## LOC121224284 Pectinesterase, Gossypium hirsutum

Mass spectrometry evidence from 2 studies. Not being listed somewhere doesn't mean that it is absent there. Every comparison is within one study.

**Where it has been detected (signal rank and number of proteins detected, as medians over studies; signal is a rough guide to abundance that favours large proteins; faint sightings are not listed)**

mature pollen [rank 2 of 4400 (1 study)]
pollen [rank 4 of 810 (1 study)]
pollen, binucleate microspore stage [rank 11 of 4500 (1 study)]
anther [rank 1000 of 3100 (1 study)]